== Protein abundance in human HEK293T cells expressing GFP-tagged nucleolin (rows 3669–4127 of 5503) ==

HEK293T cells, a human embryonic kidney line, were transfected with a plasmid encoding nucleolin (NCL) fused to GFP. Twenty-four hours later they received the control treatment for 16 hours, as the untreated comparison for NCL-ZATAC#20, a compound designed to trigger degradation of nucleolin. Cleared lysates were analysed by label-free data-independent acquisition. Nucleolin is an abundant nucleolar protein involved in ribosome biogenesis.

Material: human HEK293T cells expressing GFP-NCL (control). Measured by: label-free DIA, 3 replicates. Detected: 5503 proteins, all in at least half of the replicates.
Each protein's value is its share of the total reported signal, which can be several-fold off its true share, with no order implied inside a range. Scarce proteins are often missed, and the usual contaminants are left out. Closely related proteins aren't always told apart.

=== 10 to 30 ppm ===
AAR2 Protein AAR2 homolog
ABCB1 ATP-dependent translocase ABCB1
ABCB6 ATP-binding cassette sub-family B member 6
ABHD11 sn-1-specific diacylglycerol lipase ABHD11
ACAD8 Isobutyryl-CoA dehydrogenase, mitochondrial
ACOX1 Peroxisomal acyl-coenzyme A oxidase 1
ADGRL2 Adhesion G protein-coupled receptor L2
ADPGK ADP-dependent glucokinase
AGAP3 Arf-GAP with GTPase, ANK repeat and PH domain-containing protein 3
AGFG1 Arf-GAP domain and FG repeat-containing protein 1
AGPAT1 1-acyl-sn-glycerol-3-phosphate acyltransferase alpha
AIDA Axin interactor, dorsalization-associated protein
AKAP8 A-kinase anchor protein 8
AKT1S1 Proline-rich AKT1 substrate 1
ANAPC2 Anaphase-promoting complex subunit 2
ANKRD52 Serine/threonine-protein phosphatase 6 regulatory ankyrin repeat subunit C
ANLN Anillin
AP3M2 AP-3 complex subunit mu-2
APOBEC3B DNA dC->dU-editing enzyme APOBEC-3B
APOOL MICOS complex subunit MIC27
ARHGAP35 Rho GTPase-activating protein 35
ARHGEF12 Rho guanine nucleotide exchange factor 12
ATAD5 ATPase family AAA domain-containing protein 5
ATG2A Autophagy-related protein 2 homolog A
ATL3 Atlastin-3
ATP5ME ATP synthase F(0) complex subunit e, mitochondrial
ATP6V1D V-type proton ATPase subunit D
ATPAF2 ATP synthase mitochondrial F1 complex assembly factor 2
ATXN2 Ataxin-2
B4GAT1 Beta-1,4-glucuronyltransferase 1
BCAM Basal cell adhesion molecule
BCAR1 Breast cancer anti-estrogen resistance protein 1
BCAT2 Branched-chain-amino-acid aminotransferase, mitochondrial
BCL2L12 Bcl-2-like protein 12
BCL7A B-cell CLL/lymphoma 7 protein family member A
BCS1L Mitochondrial chaperone BCS1
BHLHE40 Class E basic helix-loop-helix protein 40
BID BH3-interacting domain death agonist
BLOC1S3 Biogenesis of lysosome-related organelles complex 1 subunit 3
BLTP3A Bridge-like lipid transfer protein family member 3A
BLZF1 Golgin-45
BPIFA3 BPI fold-containing family A member 3
BPTF Nucleosome-remodeling factor subunit BPTF
BRCC3 Lys-63-specific deubiquitinase BRCC36
BSDC1 BSD domain-containing protein 1
BUB1 Mitotic checkpoint serine/threonine-protein kinase BUB1
BUD31 Protein BUD31 homolog
CASP2 Caspase-2
CASP6 Caspase-6
CC2D1B Coiled-coil and C2 domain-containing protein 1B
CCDC134 Coiled-coil domain-containing protein 134
CCDC22 Coiled-coil domain-containing protein 22
CCDC25 Coiled-coil domain-containing protein 25
CCDC86 Coiled-coil domain-containing protein 86
CCNB1 G2/mitotic-specific cyclin-B1
CD99L2 CD99 antigen-like protein 2
CDC16 Cell division cycle protein 16 homolog
CDC20 Cell division cycle protein 20 homolog
CDCA8 Borealin
CDKN2AIP CDKN2A-interacting protein
CERT1 Ceramide transfer protein
CHAF1B Chromatin assembly factor 1 subunit B
CHAMP1 Chromosome alignment-maintaining phosphoprotein 1
CHD3 Chromodomain-helicase-DNA-binding protein 3
CHDH Choline dehydrogenase, mitochondrial
CHEK2 Serine/threonine-protein kinase Chk2
CHM Rab proteins geranylgeranyltransferase component A 1
CHMP3 Charged multivesicular body protein 3
CHMP7 Charged multivesicular body protein 7
CHTF18 Chromosome transmission fidelity protein 18 homolog
CIT Citron Rho-interacting kinase
CLGN Calmegin
CLIC5 Chloride intracellular channel protein 5
CLK1 Dual specificity protein kinase CLK1
CLPTM1L Lipid scramblase CLPTM1L
CNNM4 Metal transporter CNNM4
CNOT11 CCR4-NOT transcription complex subunit 11
CNOT8 CCR4-NOT transcription complex subunit 8
CNTN1 Contactin-1
COMMD3 COMM domain-containing protein 3
COMMD5 COMM domain-containing protein 5
COPS7B COP9 signalosome complex subunit 7b
COX18 Cytochrome c oxidase assembly protein COX18, mitochondrial
CSTF2T Cleavage stimulation factor subunit 2 tau variant
CTU1 Cytoplasmic tRNA 2-thiolation protein 1
CWC15 Spliceosome-associated protein CWC15 homolog
DBT Lipoamide acyltransferase component of branched-chain alpha-keto acid dehydrogenase complex, mitochondrial
DCTN3 Dynactin subunit 3
DDX31 ATP-dependent DNA helicase DDX31
DHODH Dihydroorotate dehydrogenase (quinone), mitochondrial
DHX33 ATP-dependent RNA helicase DHX33
DICER1 Endoribonuclease Dicer
DIS3L2 DIS3-like exonuclease 2
DLG3 Disks large homolog 3
DMD Dystrophin
DNAAF10 Dynein axonemal assembly factor 10
DNAJB12 DnaJ homolog subfamily B member 12
DNAJC1 DnaJ homolog subfamily C member 1
DOCK6 Dedicator of cytokinesis protein 6
DONSON Protein downstream neighbor of Son
DPH5 Diphthine methyl ester synthase
DST Dystonin
DUS2 tRNA-dihydrouridine(20) synthase [NAD(P)+]-like
DYNLL1 Dynein light chain 1, cytoplasmic
DYNLT3 Dynein light chain Tctex-type 3
DYRK1A Dual specificity tyrosine-phosphorylation-regulated kinase 1A
EARS2 Nondiscriminating glutamyl-tRNA synthetase EARS2, mitochondrial
EBF3 Transcription factor COE3
EDEM3 ER degradation-enhancing alpha-mannosidase-like protein 3
EEFSEC Selenocysteine-specific elongation factor
EFNB1 Ephrin-B1
EGFR Epidermal growth factor receptor
EHBP1 EH domain-binding protein 1
EHMT2 Histone-lysine N-methyltransferase EHMT2
EIF2B2 Translation initiation factor eIF2B subunit beta
EML1 Echinoderm microtubule-associated protein-like 1
ENGASE Cytosolic endo-beta-N-acetylglucosaminidase
ERGIC2 Endoplasmic reticulum-Golgi intermediate compartment protein 2
ERLEC1 Endoplasmic reticulum lectin 1
ERLIN1 Erlin-1
ESPL1 Separin
EXD2 Exonuclease 3'-5' domain-containing protein 2
EXOC7 Exocyst complex component 7
EXOC8 Exocyst complex component 8
F8A1 40-kDa huntingtin-associated protein
FADD FAS-associated death domain protein
FAIM Fas apoptotic inhibitory molecule 1
FAM241A Uncharacterized protein FAM241A
FBXO9 F-box only protein 9
FHL3 Four and a half LIM domains protein 3
FKBPL FK506-binding protein-like
FLOT2 Flotillin-2
FN1 Fibronectin
FNBP4 Formin-binding protein 4
FPGT Fucose-1-phosphate guanylyltransferase
FRYL Protein furry homolog-like
FSAF1 40S small subunit processome assembly factor 1
FUNDC2 FUN14 domain-containing protein 2
GABARAPL2 Gamma-aminobutyric acid receptor-associated protein-like 2
GATB Glutamyl-tRNA(Gln) amidotransferase subunit B, mitochondrial
GCC1 GRIP and coiled-coil domain-containing protein 1
GDAP2 Ganglioside-induced differentiation-associated protein 2
GDE1 Glycerophosphodiester phosphodiesterase 1
GEMIN6 Gem-associated protein 6
GINS1 DNA replication complex GINS protein PSF1
GINS3 DNA replication complex GINS protein PSF3
GIT1 ARF GTPase-activating protein GIT1
GLTP Glycolipid transfer protein
GMDS GDP-mannose 4,6 dehydratase
GMEB1 Glucocorticoid modulatory element-binding protein 1
GMPR2 GMP reductase 2
GOLGA4 Golgin subfamily A member 4
GOLGA5 Golgin subfamily A member 5
GOLGA7 Golgin subfamily A member 7
GOLPH3 Golgi phosphoprotein 3
GOLPH3L Golgi phosphoprotein 3-like
GPC4 Glypican-4
GPRASP2 G-protein coupled receptor-associated sorting protein 2
GRIPAP1 GRIP1-associated protein 1
GRK6 G protein-coupled receptor kinase 6
GSE1 Genetic suppressor element 1
GSN Gelsolin
GTF3C2 General transcription factor 3C polypeptide 2
GTPBP8 GTP-binding protein 8
HACD2 Very-long-chain (3R)-3-hydroxyacyl-CoA dehydratase 2
HAUS5 HAUS augmin-like complex subunit 5
HELB DNA helicase B
HIP1R Huntingtin-interacting protein 1-related protein
HIRIP3 HIRA-interacting protein 3
HMGCL Hydroxymethylglutaryl-CoA lyase, mitochondrial
HOOK1 Protein Hook homolog 1
HS2ST1 Heparan sulfate 2-O-sulfotransferase 1
HSF1 Heat shock factor protein 1
IFT172 Intraflagellar transport protein 172 homolog
IFT74 Intraflagellar transport protein 74 homolog
IGSF8 Immunoglobulin superfamily member 8
INPP4A Inositol polyphosphate-4-phosphatase type I A
INTS12 Integrator complex subunit 12
INTS5 Integrator complex subunit 5
IP6K1 Inositol hexakisphosphate kinase 1
IREB2 Iron-responsive element-binding protein 2
ITGA5 Integrin alpha-5
ITSN2 Intersectin-2
KDM1B Lysine-specific histone demethylase 2
KIF15 Kinesin-like protein KIF15
KIF18B Kinesin-like protein KIF18B
KIF5A Kinesin heavy chain isoform 5A
KIFC1 Kinesin-like protein KIFC1
KLHL18 Kelch-like protein 18
KMT2A Histone-lysine N-methyltransferase 2A
KTI12 Protein KTI12 homolog
LANCL2 LanC-like protein 2
LATS1 Serine/threonine-protein kinase LATS1
LEMD2 LEM domain-containing protein 2
LENG8 Leukocyte receptor cluster member 8
LGALS1 Galectin-1
LIMD1 LIM domain-containing protein 1
LIMS1 LIM and senescent cell antigen-like-containing domain protein 1
LNPEP Leucyl-cystinyl aminopeptidase
LPCAT3 Lysophospholipid acyltransferase 5
LRCH2 Leucine-rich repeat and calponin homology domain-containing protein 2
LRP1 Prolow-density lipoprotein receptor-related protein 1
LUZP1 Leucine zipper protein 1
LYSMD1 LysM and putative peptidoglycan-binding domain-containing protein 1
MAD1L1 Mitotic spindle assembly checkpoint protein MAD1
MAEA E3 ubiquitin-protein transferase MAEA
MAGT1 Dolichyl-diphosphooligosaccharide--protein glycosyltransferase subunit MAGT1
MAK16 Protein MAK16 homolog
MALT1 Mucosa-associated lymphoid tissue lymphoma translocation protein 1
MAN1A1 Mannosyl-oligosaccharide 1,2-alpha-mannosidase IA
MAN1A2 Mannosyl-oligosaccharide 1,2-alpha-mannosidase IB
MAN1B1 Endoplasmic reticulum mannosyl-oligosaccharide 1,2-alpha-mannosidase
MAP1LC3B2/MAP1LC3B Microtubule-associated protein 1 light chain 3 beta 2
MAP2K4 Dual specificity mitogen-activated protein kinase kinase 4
MAP3K7 Mitogen-activated protein kinase kinase kinase 7
MAP4K5 Mitogen-activated protein kinase kinase kinase kinase 5
MAPK14 Mitogen-activated protein kinase 14
MAU2 MAU2 chromatid cohesion factor homolog
MCCC1 Methylcrotonoyl-CoA carboxylase subunit alpha, mitochondrial
MCRIP1 Mapk-regulated corepressor-interacting protein 1
MED1 Mediator of RNA polymerase II transcription subunit 1
MFN1 Mitofusin-1
MICALL1 MICAL-like protein 1
MOCS3 Adenylyltransferase and sulfurtransferase MOCS3
MORC3 MORC family CW-type zinc finger protein 3
MPP2 MAGUK p55 subfamily member 2
MRPS6 Small ribosomal subunit protein bS6m
MTF2 Metal-response element-binding transcription factor 2
MYCBP c-Myc-binding protein
MYO18A Unconventional myosin-XVIIIa
MYO1D Unconventional myosin-Id
NARF Nuclear prelamin A recognition factor
NCAM1 Neural cell adhesion molecule 1
NCBP2 Nuclear cap-binding protein subunit 2
NCEH1 Neutral cholesterol ester hydrolase 1
NCK1 SH2/SH3 adapter protein NCK1
NCK2 Cytoplasmic protein NCK2
NCKIPSD NCK-interacting protein with SH3 domain
NDUFAF5 Arginine-hydroxylase NDUFAF5, mitochondrial
NDUFB7 NADH dehydrogenase [ubiquinone] 1 beta subcomplex subunit 7
NDUFB8 NADH dehydrogenase [ubiquinone] 1 beta subcomplex subunit 8, mitochondrial
NDUFB9 NADH dehydrogenase [ubiquinone] 1 beta subcomplex subunit 9
NEU1 Sialidase-1
NFKBIB NF-kappa-B inhibitor beta
NGLY1 Peptide-N(4)-(N-acetyl-beta-glucosaminyl)asparagine amidase
NHEJ1 Non-homologous end-joining factor 1
NID1 Nidogen-1
NIPSNAP2 Protein NipSnap homolog 2
NIPSNAP3A Protein NipSnap homolog 3A
NKTR NK-tumor recognition protein
NOP9 Nucleolar protein 9
NOPCHAP1 NOP protein chaperone 1
NR2C1 Nuclear receptor subfamily 2 group C member 1
NR2F2 COUP transcription factor 2
NR3C1 Glucocorticoid receptor
NRDE2 Nuclear exosome regulator NRDE2
NSMCE4A Non-structural maintenance of chromosomes element 4 homolog A
NSRP1 Nuclear speckle splicing regulatory protein 1
NT5C 5'(3')-deoxyribonucleotidase, cytosolic type
NT5DC3 5'-nucleotidase domain-containing protein 3
NUBPL Iron-sulfur cluster transfer protein NUBPL
NUDT16 U8 snoRNA-decapping enzyme
OBSL1 Obscurin-like protein 1
OSBPL3 Oxysterol-binding protein-related protein 3
OXR1 Oxidation resistance protein 1
OXSM 3-oxoacyl-[acyl-carrier-protein] synthase, mitochondrial
PAFAH1B2 Platelet-activating factor acetylhydrolase IB subunit alpha2
PARG Poly(ADP-ribose) glycohydrolase
PARP2 Poly [ADP-ribose] polymerase 2
PAXIP1 PAX-interacting protein 1
PBXIP1 Pre-B-cell leukemia transcription factor-interacting protein 1
PCYOX1L Prenylcysteine oxidase 1-like
PDPK1 3-phosphoinositide-dependent protein kinase 1
PDPR Pyruvate dehydrogenase phosphatase regulatory subunit, mitochondrial
PEX1 Peroxisomal ATPase PEX1
PEX5 Peroxisomal targeting signal 1 receptor
PGM2L1 Glucose 1,6-bisphosphate synthase
PHC2 Polyhomeotic-like protein 2
PHKA1 Phosphorylase b kinase regulatory subunit alpha, skeletal muscle isoform
PIGA Phosphatidylinositol N-acetylglucosaminyltransferase subunit A
PIGS GPI-anchor transamidase component PIGS
PLBD2 Putative phospholipase B-like 2
PLCB3 1-phosphatidylinositol 4,5-bisphosphate phosphodiesterase beta-3
PLEKHA1 Pleckstrin homology domain-containing family A member 1
PLGRKT Plasminogen receptor (KT)
PLXNA1 Plexin-A1
PMVK Phosphomevalonate kinase
PNKP Bifunctional polynucleotide phosphatase/kinase
POLE2 DNA polymerase epsilon subunit 2
POLR1E DNA-directed RNA polymerase I subunit RPA49
POLR2D DNA-directed RNA polymerase II subunit RPB4
POLR3K DNA-directed RNA polymerase III subunit RPC10
POP5 Ribonuclease P/MRP protein subunit POP5
PPFIA3 Liprin-alpha-3
PPFIBP1 Liprin-beta-1
PPM1A Protein phosphatase 1A
PPM1H Protein phosphatase 1H
PPP1R11 E3 ubiquitin-protein ligase PPP1R11
PPP1R14B Protein phosphatase 1 regulatory subunit 14B
PPP1R2 Protein phosphatase inhibitor 2
PPP1R9B Neurabin-2
PPP2R5C Serine/threonine-protein phosphatase 2A 56 kDa regulatory subunit gamma isoform
PPP3CB Serine/threonine-protein phosphatase 2B catalytic subunit beta isoform
PPP4R1 Serine/threonine-protein phosphatase 4 regulatory subunit 1
PRKD1 Serine/threonine-protein kinase D1
PRKD2 Serine/threonine-protein kinase D2
PSEN1 Presenilin-1
PSMD5 26S proteasome non-ATPase regulatory subunit 5
PTER N-acetyltaurine hydrolase
PTP4A2 Protein tyrosine phosphatase type IVA 2
PTPN14 Tyrosine-protein phosphatase non-receptor type 14
PURB Transcriptional regulator protein Pur-beta
PUS7L Pseudouridylate synthase PUS7L
PXN Paxillin
QRSL1 Glutamyl-tRNA(Gln) amidotransferase subunit A, mitochondrial
RAB3D Ras-related protein Rab-3D
RABGAP1L Rab GTPase-activating protein 1-like
RABGEF1 Rab5 GDP/GTP exchange factor
RABL3 Rab-like protein 3
RAD9A Cell cycle checkpoint control protein RAD9A
RAF1 RAF proto-oncogene serine/threonine-protein kinase
RALA Ras-related protein Ral-A
RANGRF Ran guanine nucleotide release factor
RARS2 Probable arginine--tRNA ligase, mitochondrial
RBM19 Probable RNA-binding protein 19
RBSN Rabenosyn-5
RBX1 E3 ubiquitin-protein ligase RBX1
RCOR2 REST corepressor 2
RHOG Rho-related GTP-binding protein RhoG
RIMOC1 RAB7A-interacting MON1-CCZ1 complex subunit 1
RINT1 RAD50-interacting protein 1
RIPK1 Receptor-interacting serine/threonine-protein kinase 1
RMND5A E3 ubiquitin-protein transferase RMND5A
RNF123 E3 ubiquitin-protein ligase RNF123
ROBO1 Roundabout homolog 1
RPL22L1 Ribosomal protein eL22-like
RPL26 Large ribosomal subunit protein uL24
RPL37A Large ribosomal subunit protein eL43
RRAGD Ras-related GTP-binding protein D
RRP36 Ribosomal RNA processing protein 36 homolog
RRP7A Ribosomal RNA-processing protein 7 homolog A
RSRC1 Serine/Arginine-related protein 53
RUFY3 Protein RUFY3
RWDD1 RWD domain-containing protein 1
S100A13 Protein S100-A13
SARM1 NAD(+) hydrolase SARM1
SCAF11 Protein SCAF11
SCLY Selenocysteine lyase
SDF4 45 kDa calcium-binding protein
SEC24D Protein transport protein Sec24D
SELENOO Protein adenylyltransferase SelO, mitochondrial
SERPINB9 Serpin B9
SF3B5 Splicing factor 3B subunit 5
SGTB Small glutamine-rich tetratricopeptide repeat-containing protein beta
SHCBP1 SHC SH2 domain-binding protein 1
SHOC2 Leucine-rich repeat protein SHOC-2
SHTN1 Shootin-1
SIPA1 Signal-induced proliferation-associated protein 1
SIRT1 NAD-dependent protein deacetylase sirtuin-1
SLAIN1 SLAIN motif-containing protein 1
SLC12A9 Solute carrier family 12 member 9
SLC25A21 Mitochondrial 2-oxodicarboxylate carrier
SLC29A1 Equilibrative nucleoside transporter 1
SLC30A7 Zinc transporter 7
SLC39A14 Metal cation symporter ZIP14
SLTM SAFB-like transcription modulator
SMAD3 Mothers against decapentaplegic homolog 3
SNX4 Sorting nexin-4
SNX8 Sorting nexin-8
SPC25 Kinetochore protein Spc25
SPECC1 Cytospin-B
SPINDOC Spindlin interactor and repressor of chromatin-binding protein
SPRYD7 SPRY domain-containing protein 7
SPTY2D1 Protein SPT2 homolog
SRBD1 S1 RNA-binding domain-containing protein 1
SRGAP2 SLIT-ROBO Rho GTPase-activating protein 2
STK11IP Serine/threonine-protein kinase 11-interacting protein
STK24 Serine/threonine-protein kinase 24
STX10 Syntaxin-10
SYNE2 Nesprin-2
TAMM41 Phosphatidate cytidylyltransferase, mitochondrial
TAOK2 Serine/threonine-protein kinase TAO2
TBP TATA-box-binding protein
TBPL1 TATA box-binding protein-like 1
TCF20 Transcription factor 20
TCF25 Ribosome quality control complex subunit TCF25
TDP2 Tyrosyl-DNA phosphodiesterase 2
TFAP2C Transcription factor AP-2 gamma
THOC5 THO complex subunit 5
THUMPD1 THUMP domain-containing protein 1
TIMM10B Mitochondrial import inner membrane translocase subunit Tim10 B
TIMM21 Mitochondrial import inner membrane translocase subunit Tim21
TIMM29 Mitochondrial import inner membrane translocase subunit Tim29
TLE1 Transducin-like enhancer protein 1
TM9SF2 Transmembrane 9 superfamily member 2
TMEM259 Membralin
TMEM97 Sigma intracellular receptor 2
TMF1 TATA element modulatory factor
TNPO2 Transportin-2
TNRC6B Trinucleotide repeat-containing gene 6B protein
TOX4 TOX high mobility group box family member 4
TPP1 Tripeptidyl-peptidase 1
TRAF3IP1 TRAF3-interacting protein 1
TRAPPC11 Trafficking protein particle complex subunit 11
TRAPPC5 Trafficking protein particle complex subunit 5
TRAPPC6B Trafficking protein particle complex subunit 6B
TRIM26 Tripartite motif-containing protein 26
TRIP11 Thyroid receptor-interacting protein 11
TRMT5 tRNA (guanine(37)-N(1))-methyltransferase
TRMU Mitochondrial tRNA-specific 2-thiouridylase 1
TRNT1 CCA tRNA nucleotidyltransferase 1, mitochondrial
TSPYL1 Testis-specific Y-encoded-like protein 1
TTC38 Tetratricopeptide repeat protein 38
TTI1 TELO2-interacting protein 1 homolog
TTK Dual specificity protein kinase TTK
TUBGCP4 Gamma-tubulin complex component 4
TXN2 Thioredoxin, mitochondrial
UAP1L1 UDP-N-acetylhexosamine pyrophosphorylase-like protein 1
UBAC2 Ubiquitin-associated domain-containing protein 2
UBE2R2 Ubiquitin-conjugating enzyme E2 R2
UCKL1 Uridine-cytidine kinase-like 1
ULK1 Serine/threonine-protein kinase ULK1
UNC13B Protein unc-13 homolog B
UPRT Uracil phosphoribosyltransferase homolog
UQCC2 Ubiquinol-cytochrome c reductase complex assembly factor 2
URI1 Unconventional prefoldin RPB5 interactor 1
USP13 Ubiquitin carboxyl-terminal hydrolase 13
USP16 Ubiquitin carboxyl-terminal hydrolase 16
USP28 Ubiquitin carboxyl-terminal hydrolase 28
USP46 Ubiquitin carboxyl-terminal hydrolase 46
USP54 Ubiquitin carboxyl-terminal hydrolase 54
UTP23 rRNA-processing protein UTP23 homolog
UVRAG UV radiation resistance-associated gene protein
VPS26B Vacuolar protein sorting-associated protein 26B
VPS8 Vacuolar protein sorting-associated protein 8 homolog
VRK3 Serine/threonine-protein kinase VRK3
WDR54 WD repeat-containing protein 54
WDR81 WD repeat-containing protein 81
WNK3 Serine/threonine-protein kinase WNK3
WRAP53 Telomerase Cajal body protein 1
XPC DNA repair protein complementing XP-C cells
XRCC3 DNA repair protein XRCC3
XYLB Xylulose kinase
YES1 Tyrosine-protein kinase Yes
YJU2 Splicing factor YJU2
YKT6 Synaptobrevin homolog YKT6
YOD1 Ubiquitin thioesterase OTU1
YTHDF1 YTH domain-containing family protein 1
ZC3H7A Zinc finger CCCH domain-containing protein 7A
ZCCHC12 Zinc finger CCHC domain-containing protein 12
ZHX2 Zinc fingers and homeoboxes protein 2
ZMYM4 Zinc finger MYM-type protein 4
ZNF143 Zinc finger protein 143
ZNF277 Zinc finger protein 277
ZNF512 Zinc finger protein 512
ZNF629 Zinc finger protein 629
ZNF768 Zinc finger protein 768
ZNHIT2 Zinc finger HIT domain-containing protein 2
ZYG11B Protein zyg-11 homolog B